## Striatal phosphoproteome of mice given a low dose of a D1 dopamine receptor agonist versus vehicle

Mice in a working memory capacity task received either vehicle or a low dose of the D1 dopamine receptor agonist SKF, and the striatum was taken during memory retrieval. D1 receptors couple to stimulatory G proteins, raising cAMP and activating protein kinase A (PKA) in striatal neurons. Low doses of D1 agonists are reported to extend working memory capacity. Phosphopeptides were enriched and quantified by label-free mass spectrometry.

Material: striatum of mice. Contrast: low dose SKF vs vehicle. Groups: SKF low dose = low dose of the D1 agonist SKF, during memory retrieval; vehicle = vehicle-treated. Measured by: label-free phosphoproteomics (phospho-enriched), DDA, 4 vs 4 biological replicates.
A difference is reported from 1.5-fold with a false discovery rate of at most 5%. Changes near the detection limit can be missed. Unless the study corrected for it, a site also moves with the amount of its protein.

Of 3645 phosphorylation sites compared, 36 were higher and 116 lower in “SKF low dose” than in “vehicle”.

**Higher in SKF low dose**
{"Gene": "Map1b", "Site": "S1616", "Accession": "P14873", "Name": "Microtubule-associated protein 1B", "Factor": "44-fold", "Replicates agreeing": "3/3"}
{"Gene": "Ywhaz", "Site": "S207", "Accession": "P63101", "Name": "14-3-3 protein zeta/delta", "Factor": "44-fold", "Replicates agreeing": "3/3"}
{"Gene": "Ptprz1", "Site": "S576", "Accession": "B9EKR1", "Name": "Receptor-type tyrosine-protein phosphatase zeta", "Factor": "34-fold", "Replicates agreeing": "3/3"}
{"Gene": "Nbea", "Site": "S1519", "Accession": "Q9EPN1", "Name": "Neurobeachin", "Factor": "32-fold", "Replicates agreeing": "3/3"}
{"Gene": "Bcr", "Site": "S461", "Accession": "Q6PAJ1", "Name": "Breakpoint cluster region protein", "Factor": "27-fold", "Replicates agreeing": "3/3"}
{"Gene": "Lgalsl", "Site": "S25", "Accession": "Q8VED9", "Name": "Galectin-related protein", "Factor": "25-fold", "Replicates agreeing": "3/3"}
{"Gene": "Camk2a", "Site": "S234", "Accession": "P11798", "Name": "Calcium/calmodulin-dependent protein kinase type II subunit alpha", "Factor": "21-fold", "Replicates agreeing": "3/3"}
{"Gene": "Gpsm1", "Site": "S653", "Accession": "Q6IR34", "Name": "G-protein-signaling modulator 1", "Factor": "20-fold", "Replicates agreeing": "3/3"}
{"Gene": "Atxn2l", "Site": "S597", "Accession": "Q7TQH0", "Name": "Ataxin-2-like protein", "Factor": "17-fold", "Replicates agreeing": "3/3"}
{"Gene": "Epn2", "Site": "S443", "Accession": "Q8CHU3", "Name": "Epsin-2", "Factor": "17-fold", "Replicates agreeing": "3/3"}
{"Gene": "Mtx3", "Site": "S311", "Accession": "D3YTP3", "Name": "Metaxin", "Factor": "14-fold", "Replicates agreeing": "3/3"}
{"Gene": "Pak1", "Site": "S223", "Accession": "O88643", "Name": "Non-specific serine/threonine protein kinase", "Factor": "14-fold", "Replicates agreeing": "3/3"}
{"Gene": "Iqsec1", "Site": "S179", "Accession": "Q8R0S2", "Name": "IQ motif and SEC7 domain-containing protein 1", "Factor": "14-fold", "Replicates agreeing": "3/3"}
{"Gene": "Epb41l3", "Site": "S486", "Accession": "Q9WV92", "Name": "Band 4.1-like protein 3", "Factor": "13-fold", "Replicates agreeing": "3/3"}
{"Gene": "Ndrg2", "Site": "S350", "Accession": "Q9QYG0", "Name": "Protein NDRG2", "Factor": "12-fold", "Replicates agreeing": "3/3"}
{"Gene": "Usp8", "Site": "S680", "Accession": "Q80U87", "Name": "Ubiquitin carboxyl-terminal hydrolase", "Factor": "11-fold", "Replicates agreeing": "3/3"}
{"Gene": "Cacna1e", "Site": "S737", "Accession": "Q61290", "Name": "Voltage-dependent R-type calcium channel subunit alpha-1E", "Factor": "11-fold", "Replicates agreeing": "3/3"}
{"Gene": "Macf1", "Site": "S4477", "Accession": "E9QA63", "Name": "Microtubule-actin cross-linking factor 1", "Factor": "8.9-fold", "Replicates agreeing": "3/3"}
{"Gene": "Pkp4", "Site": "S405", "Accession": "Q68FH0", "Name": "Plakophilin-4", "Factor": "7.9-fold", "Replicates agreeing": "3/3"}
{"Gene": "Iqsec2", "Site": "S734", "Accession": "Q5DU25", "Name": "IQ motif and SEC7 domain-containing protein 2", "Factor": "7.2-fold", "Replicates agreeing": "3/3"}
{"Gene": "Slc9a1", "Site": "S707", "Accession": "Q61165", "Name": "Sodium/hydrogen exchanger 1", "Factor": "6.2-fold", "Replicates agreeing": "3/3"}
{"Gene": "Camkk1", "Site": "S458", "Accession": "Q8VBY2", "Name": "Calcium/calmodulin-dependent protein kinase kinase 1", "Factor": "5.5-fold", "Replicates agreeing": "3/3"}
{"Gene": "Camk4", "Site": "T196", "Accession": "P08414", "Name": "Calcium/calmodulin-dependent protein kinase type IV", "Factor": "4.8-fold", "Replicates agreeing": "3/3"}
{"Gene": "Lrfn4", "Site": "S627", "Accession": "Q80XU8", "Name": "Leucine-rich repeat and fibronectin type-III domain-containing protein 4", "Factor": "4-fold", "Replicates agreeing": "3/3"}
{"Gene": "Srrm2", "Site": "S1305", "Accession": "Q8BTI8", "Name": "Serine/arginine repetitive matrix protein 2", "Factor": "3.5-fold", "Replicates agreeing": "3/3"}
{"Gene": "Lppr3", "Site": "S426", "Accession": "A0A0R3P9D0", "Name": "Lipid phosphate phosphatase-related protein type 3", "Factor": "3.1-fold", "Replicates agreeing": "3/3"}
{"Gene": "Srrm1", "Site": "S672", "Accession": "Q52KI8", "Name": "Serine/arginine repetitive matrix protein 1", "Factor": "2.6-fold", "Replicates agreeing": "4/4"}
{"Gene": "Nefm", "Site": "S605", "Accession": "P08553", "Name": "Neurofilament medium polypeptide", "Factor": "2.5-fold", "Replicates agreeing": "4/4"}
{"Gene": "Dlgap2", "Site": "S248", "Accession": "Q8BJ42", "Name": "Disks large-associated protein 2", "Factor": "2.3-fold", "Replicates agreeing": "4/4"}
{"Gene": "Dlgap3", "Site": "S712", "Accession": "Q6PFD5", "Name": "Disks large-associated protein 3", "Factor": "2.3-fold", "Replicates agreeing": "4/4"}
{"Gene": "Dlgap1", "Site": "S154", "Accession": "Q9D415", "Name": "Disks large-associated protein 1", "Factor": "2.3-fold", "Replicates agreeing": "4/4"}
{"Gene": "Ei24", "Site": "S56", "Accession": "Q61070", "Name": "Etoposide-induced protein 2.4", "Factor": "2.2-fold", "Replicates agreeing": "4/4"}
{"Gene": "Rap1gap2", "Site": "S539", "Accession": "Q5SVL6", "Name": "Rap1 GTPase-activating protein 2", "Factor": "2.1-fold", "Replicates agreeing": "4/4"}
{"Gene": "Mindy1", "Site": "S440", "Accession": "Q76LS9", "Name": "Ubiquitin carboxyl-terminal hydrolase MINDY-1", "Factor": "2-fold", "Replicates agreeing": "4/4"}
{"Gene": "Ank2", "Site": "S3850", "Accession": "Q8C8R3", "Name": "Ankyrin-2", "Factor": "1.8-fold", "Replicates agreeing": "4/4"}
{"Gene": "Ppp3ca", "Site": "S462", "Accession": "P63328", "Name": "Protein phosphatase 3 catalytic subunit alpha", "Factor": "1.8-fold", "Replicates agreeing": "4/4"}

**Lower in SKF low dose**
{"Gene": "Ncam1", "Site": "S770", "Accession": "P13595", "Name": "Neural cell adhesion molecule 1", "Factor": "85-fold", "Replicates agreeing": "4/4"}
{"Gene": "Ndrg2", "Site": "T330", "Accession": "Q9QYG0", "Name": "Protein NDRG2", "Factor": "35-fold", "Replicates agreeing": "3/3"}
{"Gene": "Map1a", "Site": "S1606", "Accession": "Q9QYR6", "Name": "Microtubule-associated protein 1A", "Factor": "33-fold", "Replicates agreeing": "4/4"}
{"Gene": "Ncam2", "Site": "S786", "Accession": "O35136", "Name": "Neural cell adhesion molecule 2", "Factor": "21-fold", "Replicates agreeing": "4/4"}
{"Gene": "Sort1", "Site": "S819", "Accession": "Q6PHU5", "Name": "Sortilin", "Factor": "19-fold", "Replicates agreeing": "2/2"}
{"Gene": "Ap3d1", "Site": "T758", "Accession": "O54774", "Name": "AP-3 complex subunit delta-1", "Factor": "18-fold", "Replicates agreeing": "4/4"}
{"Gene": "Eif5b", "Site": "S215", "Accession": "Q05D44", "Name": "Eukaryotic translation initiation factor 5B", "Factor": "14-fold", "Replicates agreeing": "2/2"}
{"Gene": "Raly", "Site": "S270", "Accession": "Q64012", "Name": "RNA-binding protein Raly", "Factor": "13-fold", "Replicates agreeing": "2/2"}
{"Gene": "Sipa1l1", "Site": "S1564", "Accession": "Q8C0T5", "Name": "Signal-induced proliferation-associated 1-like protein 1", "Factor": "13-fold", "Replicates agreeing": "4/4"}
{"Gene": "Slc7a4", "Site": "S422", "Accession": "Q8BLQ7", "Name": "Cationic amino acid transporter 4", "Factor": "11-fold", "Replicates agreeing": "2/2"}
{"Gene": "Cracdl", "Site": "S612", "Accession": "E9Q3M9", "Name": "Capping protein inhibiting regulator of actin like", "Factor": "10-fold", "Replicates agreeing": "4/4"}
{"Gene": "Pclo", "Site": "S1341", "Accession": "Q9QYX7", "Name": "Protein piccolo", "Factor": "10-fold", "Replicates agreeing": "4/4"}
{"Gene": "Ralgapa1", "Site": "S739", "Accession": "Q6GYP7", "Name": "Ral GTPase-activating protein subunit alpha-1", "Factor": "9.1-fold", "Replicates agreeing": "2/2"}
{"Gene": "Numbl", "Site": "S263", "Accession": "O08919", "Name": "Numb-like protein", "Factor": "8.1-fold", "Replicates agreeing": "3/3"}
{"Gene": "Add1", "Site": "T610", "Accession": "Q9QYC0", "Name": "Alpha-adducin", "Factor": "8-fold", "Replicates agreeing": "4/4"}
{"Gene": "Rims3", "Site": "S297", "Accession": "Q80U57", "Name": "Regulating synaptic membrane exocytosis protein 3", "Factor": "8-fold", "Replicates agreeing": "3/3"}
{"Gene": "Add1", "Site": "S600", "Accession": "Q9QYC0", "Name": "Alpha-adducin", "Factor": "7.1-fold", "Replicates agreeing": "4/4"}
{"Gene": "Ndrg2", "Site": "S338", "Accession": "Q9QYG0", "Name": "Protein NDRG2", "Factor": "6.9-fold", "Replicates agreeing": "4/4"}
{"Gene": "Slc7a4", "Site": "S427", "Accession": "Q8BLQ7", "Name": "Cationic amino acid transporter 4", "Factor": "6.9-fold", "Replicates agreeing": "2/2"}
{"Gene": "Syn1", "Site": "S434", "Accession": "O88935", "Name": "Synapsin-1", "Factor": "6.3-fold", "Replicates agreeing": "4/4"}
{"Gene": "H1-2", "Site": "S2", "Accession": "P15864", "Name": "Histone H1.2", "Factor": "5.6-fold", "Replicates agreeing": "4/4"}
{"Gene": "Ap3d1", "Site": "S754", "Accession": "O54774", "Name": "AP-3 complex subunit delta-1", "Factor": "5.5-fold", "Replicates agreeing": "3/3"}
{"Gene": "Raly", "Site": "T274", "Accession": "Q64012", "Name": "RNA-binding protein Raly", "Factor": "5.2-fold", "Replicates agreeing": "3/3"}
{"Gene": "Nop58", "Site": "S521", "Accession": "Q6DFW4", "Name": "Nucleolar protein 58", "Factor": "4.9-fold", "Replicates agreeing": "2/2"}
{"Gene": "Palm", "Site": "S365", "Accession": "Q9Z0P4", "Name": "Paralemmin-1", "Factor": "4.6-fold", "Replicates agreeing": "2/2"}
{"Gene": "Bin1", "Site": "S298", "Accession": "O08539", "Name": "Myc box-dependent-interacting protein 1", "Factor": "4.6-fold", "Replicates agreeing": "4/4"}
{"Gene": "Syn1", "Site": "S432", "Accession": "O88935", "Name": "Synapsin-1", "Factor": "4.4-fold", "Replicates agreeing": "3/3"}
{"Gene": "Syngap1", "Site": "S1115", "Accession": "F6SEU4", "Name": "Ras/Rap GTPase-activating protein SynGAP", "Factor": "4.2-fold", "Replicates agreeing": "3/3"}
{"Gene": "Ncl", "Site": "S577", "Accession": "P09405", "Name": "Nucleolin", "Factor": "4.2-fold", "Replicates agreeing": "3/3"}
{"Gene": "Srgap2", "Site": "S691", "Accession": "Q91Z67", "Name": "SLIT-ROBO Rho GTPase-activating protein 2", "Factor": "4.1-fold", "Replicates agreeing": "4/4"}
{"Gene": "Atp2a2", "Site": "S663", "Accession": "O55143", "Name": "Sarcoplasmic/endoplasmic reticulum calcium ATPase 2", "Factor": "4.1-fold", "Replicates agreeing": "4/4"}
{"Gene": "Bltp1", "Site": "S2755", "Accession": "A2AAE1", "Name": "Bridge-like lipid transfer protein family member 1", "Factor": "3.9-fold", "Replicates agreeing": "3/3"}
{"Gene": "Elmo1", "Site": "S344", "Accession": "Q8BPU7", "Name": "Engulfment and cell motility protein 1", "Factor": "3.8-fold", "Replicates agreeing": "3/3"}
{"Gene": "Cacna1b", "Site": "S2244", "Accession": "O55017", "Name": "Voltage-dependent N-type calcium channel subunit alpha-1B", "Factor": "3.6-fold", "Replicates agreeing": "3/3"}
{"Gene": "Mapt", "Site": "S688", "Accession": "P10637", "Name": "Microtubule-associated protein tau", "Factor": "3.5-fold", "Replicates agreeing": "4/4"}
{"Gene": "Rps27a", "Site": "S57", "Accession": "P62983", "Name": "Ubiquitin-ribosomal protein eS31 fusion protein", "Factor": "3.5-fold", "Replicates agreeing": "3/3"}
{"Gene": "Pclo", "Site": "S3616", "Accession": "Q9QYX7", "Name": "Protein piccolo", "Factor": "3.2-fold", "Replicates agreeing": "4/4"}
{"Gene": "Bclaf1", "Site": "S529", "Accession": "Q8K019", "Name": "Bcl-2-associated transcription factor 1", "Factor": "3-fold", "Replicates agreeing": "4/4"}
{"Gene": "Snca", "Site": "S42", "Accession": "O55042", "Name": "Alpha-synuclein", "Factor": "2.9-fold", "Replicates agreeing": "3/3"}
{"Gene": "Add1", "Site": "T614", "Accession": "Q9QYC0", "Name": "Alpha-adducin", "Factor": "2.9-fold", "Replicates agreeing": "3/3"}
{"Gene": "Snap23", "Site": "S110", "Accession": "O09044", "Name": "Synaptosomal-associated protein", "Factor": "2.9-fold", "Replicates agreeing": "3/3"}
{"Gene": "Apeh", "Site": "S187", "Accession": "Q8R146", "Name": "Acylamino-acid-releasing enzyme", "Factor": "2.7-fold", "Replicates agreeing": "2/2"}
{"Gene": "Adam22", "Site": "S860", "Accession": "Q9R1V6", "Name": "Disintegrin and metalloproteinase domain-containing protein 22", "Factor": "2.7-fold", "Replicates agreeing": "4/4"}
{"Gene": "Adam22", "Site": "S864", "Accession": "Q9R1V6", "Name": "Disintegrin and metalloproteinase domain-containing protein 22", "Factor": "2.7-fold", "Replicates agreeing": "4/4"}
{"Gene": "Iws1", "Site": "S343", "Accession": "Q8C1D8", "Name": "Protein IWS1 homolog", "Factor": "2.5-fold", "Replicates agreeing": "4/4"}
{"Gene": "Add2", "Site": "S598", "Accession": "Q9QYB8", "Name": "Beta-adducin", "Factor": "2.5-fold", "Replicates agreeing": "4/4"}
{"Gene": "Iws1", "Site": "S345", "Accession": "Q8C1D8", "Name": "Protein IWS1 homolog", "Factor": "2.5-fold", "Replicates agreeing": "4/4"}
{"Gene": "Skic2", "Site": "S240", "Accession": "Q6NZR5", "Name": "Superkiller complex protein 2", "Factor": "2.5-fold", "Replicates agreeing": "4/4"}
{"Gene": "Dync1li1", "Site": "T512", "Accession": "Q8R1Q8", "Name": "Cytoplasmic dynein 1 light intermediate chain 1", "Factor": "2.5-fold", "Replicates agreeing": "3/3"}
{"Gene": "Arhgap1", "Site": "S47", "Accession": "Q5FWK3", "Name": "Rho GTPase-activating protein 1", "Factor": "2.4-fold", "Replicates agreeing": "4/4"}
{"Gene": "Sptan1", "Site": "S1217", "Accession": "P16546", "Name": "Spectrin alpha chain, non-erythrocytic 1", "Factor": "2.3-fold", "Replicates agreeing": "4/4"}
{"Gene": "Srpk2", "Site": "T331", "Accession": "O54781", "Name": "SRSF protein kinase 2", "Factor": "2.3-fold", "Replicates agreeing": "4/4"}
{"Gene": "Nek1", "Site": "S997", "Accession": "P51954", "Name": "Serine/threonine-protein kinase Nek1", "Factor": "2.1-fold", "Replicates agreeing": "4/4"}
{"Gene": "Ralbp1", "Site": "S29", "Accession": "Q62172", "Name": "RalA-binding protein 1", "Factor": "2.1-fold", "Replicates agreeing": "4/4"}
{"Gene": "Xrn2", "Site": "S501", "Accession": "Q9DBR1", "Name": "5'-3' exoribonuclease 2", "Factor": "2.1-fold", "Replicates agreeing": "4/4"}
{"Gene": "Xrn2", "Site": "S499", "Accession": "Q9DBR1", "Name": "5'-3' exoribonuclease 2", "Factor": "2.1-fold", "Replicates agreeing": "4/4"}
{"Gene": "Srpk2", "Site": "T332", "Accession": "O54781", "Name": "SRSF protein kinase 2", "Factor": "2-fold", "Replicates agreeing": "4/4"}
{"Gene": "Ppp6r2", "Site": "S670", "Accession": "Q8R3Q2", "Name": "Serine/threonine-protein phosphatase 6 regulatory subunit 2", "Factor": "1.9-fold", "Replicates agreeing": "4/4"}

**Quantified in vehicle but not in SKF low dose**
{"Symbol": "Ncam2", "Residue": "T795", "Protein id": "O35136", "Protein": "Neural cell adhesion molecule 2", "Replicates detected": "4/4"}
{"Symbol": "Syt2", "Residue": "T125", "Protein id": "P46097", "Protein": "Synaptotagmin-2", "Replicates detected": "4/4"}
{"Symbol": "Cacna1e", "Residue": "S15", "Protein id": "Q61290", "Protein": "Voltage-dependent R-type calcium channel subunit alpha-1E", "Replicates detected": "4/4"}
{"Symbol": "Mfsd6", "Residue": "T11", "Protein id": "Q8CBH5", "Protein": "Major facilitator superfamily domain-containing protein 6", "Replicates detected": "4/4"}
{"Symbol": "Srrm2", "Residue": "S2648", "Protein id": "Q8BTI8", "Protein": "Serine/arginine repetitive matrix protein 2", "Replicates detected": "4/4"}
{"Symbol": "Srrm2", "Residue": "S2646", "Protein id": "Q8BTI8", "Protein": "Serine/arginine repetitive matrix protein 2", "Replicates detected": "4/4"}
{"Symbol": "Slc7a4", "Residue": "S418", "Protein id": "Q8BLQ7", "Protein": "Cationic amino acid transporter 4", "Replicates detected": "4/4"}
{"Symbol": "Mff", "Residue": "T149", "Protein id": "Q6PCP5", "Protein": "Mitochondrial fission factor", "Replicates detected": "4/4"}
{"Symbol": "Syngap1", "Residue": "S823", "Protein id": "F6SEU4", "Protein": "Ras/Rap GTPase-activating protein SynGAP", "Replicates detected": "4/4"}
{"Symbol": "Ppp1r9a", "Residue": "S190", "Protein id": "H3BL28", "Protein": "Neurabin-1", "Replicates detected": "4/4"}
{"Symbol": "Map1b", "Residue": "T1784", "Protein id": "P14873", "Protein": "Microtubule-associated protein 1B", "Replicates detected": "4/4"}
{"Symbol": "Kiaa0195", "Residue": "S455", "Protein id": "A0A668KL57", "Protein": "Transmembrane protein 94", "Replicates detected": "4/4"}
{"Symbol": "Tmf1", "Residue": "S340", "Protein id": "B9EKI3", "Protein": "TATA element modulatory factor", "Replicates detected": "4/4"}
{"Symbol": "Arhgef26", "Residue": "S390", "Protein id": "D3YYY8", "Protein": "Rho guanine nucleotide exchange factor 26", "Replicates detected": "4/4"}
{"Symbol": "Rph3a", "Residue": "S271", "Protein id": "P47708", "Protein": "Rabphilin-3A", "Replicates detected": "4/4"}
{"Symbol": "Rb1cc1", "Residue": "S261", "Protein id": "Q9ESK9", "Protein": "RB1-inducible coiled-coil protein 1", "Replicates detected": "4/4"}
{"Symbol": "Nrcam", "Residue": "T1173", "Protein id": "Q810U4", "Protein": "Neuronal cell adhesion molecule", "Replicates detected": "4/4"}
{"Symbol": "Pitpnc1", "Residue": "S122", "Protein id": "Q8K4R4", "Protein": "Cytoplasmic phosphatidylinositol transfer protein 1", "Replicates detected": "4/4"}
{"Symbol": "Tra2a", "Residue": "S2", "Protein id": "Q6PFR5", "Protein": "Transformer-2 protein homolog alpha", "Replicates detected": "4/4"}
{"Symbol": "Cdh6", "Residue": "S786", "Protein id": "P97326", "Protein": "Cadherin-6", "Replicates detected": "4/4"}
{"Symbol": "Raly", "Residue": "T268", "Protein id": "Q64012", "Protein": "RNA-binding protein Raly", "Replicates detected": "4/4"}
{"Symbol": "Eaf1", "Residue": "S165", "Protein id": "Q9D4C5", "Protein": "ELL-associated factor 1", "Replicates detected": "4/4"}
{"Symbol": "Tanc1", "Residue": "S1436", "Protein id": "Q0VGY8", "Protein": "Protein TANC1", "Replicates detected": "4/4"}
{"Symbol": "Tanc2", "Residue": "S1480", "Protein id": "A2A690", "Protein": "Protein TANC2", "Replicates detected": "4/4"}
{"Symbol": "Ube2v1", "Residue": "S146", "Protein id": "Q9CZY3", "Protein": "Ubiquitin-conjugating enzyme E2 variant 1", "Replicates detected": "4/4"}
{"Symbol": "Htatsf1", "Residue": "S724", "Protein id": "Q8BGC0", "Protein": "17S U2 SnRNP complex component HTATSF1", "Replicates detected": "4/4"}
{"Symbol": "Arhgap21", "Residue": "S875", "Protein id": "Q6DFV3", "Protein": "Rho GTPase-activating protein 21", "Replicates detected": "4/4"}
{"Symbol": "Sept4", "Residue": "S521", "Protein id": "A0A5F8MP96", "Protein": "Septin-4", "Replicates detected": "4/4"}
{"Symbol": "Prpf6", "Residue": "S143", "Protein id": "Q91YR7", "Protein": "Pre-mRNA-processing factor 6", "Replicates detected": "4/4"}
{"Symbol": "Tnks1bp1", "Residue": "T533 and/or S539", "Protein id": "P58871", "Protein": "182 kDa tankyrase-1-binding protein", "Replicates detected": "4/4"}
{"Symbol": "Speg", "Residue": "S493", "Protein id": "Q62407", "Protein": "Striated muscle-specific serine/threonine-protein kinase", "Replicates detected": "4/4"}
{"Symbol": "Spata2l", "Residue": "S329", "Protein id": "Q8BNN1", "Protein": "Spermatogenesis-associated protein 2-like protein", "Replicates detected": "4/4"}
{"Symbol": "Bcr", "Residue": "S697", "Protein id": "Q6PAJ1", "Protein": "Breakpoint cluster region protein", "Replicates detected": "4/4"}
{"Symbol": "Cacna1c", "Residue": "S838", "Protein id": "Q01815", "Protein": "Voltage-dependent L-type calcium channel subunit alpha-1C", "Replicates detected": "4/4"}
{"Symbol": "Kbtbd11", "Residue": "S73", "Protein id": "Q8BNW9", "Protein": "Kelch repeat and BTB domain-containing protein 11", "Replicates detected": "4/4"}
{"Symbol": "Sh3bp5l", "Residue": "S342", "Protein id": "Q99LH9", "Protein": "SH3 domain-binding protein 5-like", "Replicates detected": "4/4"}
{"Symbol": "Gng2", "Residue": "S8", "Protein id": "P63213", "Protein": "Guanine nucleotide-binding protein G(I)/G(S)/G(O) subunit gamma-2", "Replicates detected": "4/4"}
{"Symbol": "Atp1a2", "Residue": "S450", "Protein id": "Q6PIE5", "Protein": "Sodium/potassium-transporting ATPase subunit alpha-2", "Replicates detected": "4/4"}
{"Symbol": "Sept4", "Residue": "S522", "Protein id": "A0A5F8MP96", "Protein": "Septin-4", "Replicates detected": "4/4"}
{"Symbol": "Pds5b", "Residue": "S1162", "Protein id": "Q4VA53", "Protein": "Sister chromatid cohesion protein PDS5 homolog B", "Replicates detected": "4/4"}
{"Symbol": "Map1b", "Residue": "T527", "Protein id": "P14873", "Protein": "Microtubule-associated protein 1B", "Replicates detected": "4/4"}
{"Symbol": "Sec14l2", "Residue": "T401", "Protein id": "Q99J08", "Protein": "SEC14-like protein 2", "Replicates detected": "4/4"}
{"Symbol": "Foxk1", "Residue": "S406", "Protein id": "P42128", "Protein": "Forkhead box protein K1", "Replicates detected": "4/4"}
{"Symbol": "D430041D05Rik", "Residue": "S1793", "Protein id": "A0A2R8VKG2", "Protein": "RIKEN cDNA D430041D05 gene", "Replicates detected": "4/4"}
{"Symbol": "Abl2", "Residue": "S632", "Protein id": "Q4JIM5", "Protein": "Non-specific protein-tyrosine kinase", "Replicates detected": "4/4"}
{"Symbol": "Tbc1d2b", "Residue": "S959", "Protein id": "Q3U0J8", "Protein": "TBC1 domain family member 2B", "Replicates detected": "4/4"}
{"Symbol": "Prrc2a", "Residue": "S378", "Protein id": "Q7TSC1", "Protein": "Protein PRRC2A", "Replicates detected": "4/4"}
{"Symbol": "Vezt", "Residue": "S667", "Protein id": "Q3ZK22", "Protein": "Vezatin", "Replicates detected": "4/4"}
{"Symbol": "Gabbr2", "Residue": "S778", "Protein id": "Q80T41", "Protein": "Gamma-aminobutyric acid type B receptor subunit 2", "Replicates detected": "4/4"}
{"Symbol": "Nbea", "Residue": "S1707", "Protein id": "Q9EPN1", "Protein": "Neurobeachin", "Replicates detected": "4/4"}
{"Symbol": "Zfp358", "Residue": "S556", "Protein id": "E9Q8M1", "Protein": "Zinc finger protein 358", "Replicates detected": "4/4"}
{"Symbol": "Dach1", "Residue": "S484 and/or S486", "Protein id": "Q9QYB2", "Protein": "Dachshund homolog 1", "Replicates detected": "4/4"}
{"Symbol": "Smarca4", "Residue": "S695", "Protein id": "Q3TKT4", "Protein": "Transcription activator BRG1", "Replicates detected": "4/4"}
{"Symbol": "Dync1i2", "Residue": "T154", "Protein id": "O88487", "Protein": "Cytoplasmic dynein 1 intermediate chain 2", "Replicates detected": "4/4"}
{"Symbol": "Rapgef1", "Residue": "S259", "Protein id": "A1L338", "Protein": "CRK SH3-binding GNRP", "Replicates detected": "4/4"}
{"Symbol": "Jakmip3", "Residue": "S383", "Protein id": "Q5DTN8", "Protein": "Janus kinase and microtubule-interacting protein 3", "Replicates detected": "4/4"}
{"Symbol": "Tpbg", "Residue": "S424", "Protein id": "Q9Z0L0", "Protein": "Trophoblast glycoprotein", "Replicates detected": "4/4"}
{"Symbol": "Tom1", "Residue": "S180", "Protein id": "O88746", "Protein": "Target of Myb protein 1", "Replicates detected": "4/4"}

Among the sites that rise with the low dose are several on calcium/calmodulin-dependent kinases: CaMKII alpha S234, the activation-loop threonine T196 of CaMKIV, and CaMKK1 S458. Many of the sites that fall are on presynaptic and adhesion proteins, including synapsin-1, piccolo, RIM3, NCAM1 and NCAM2.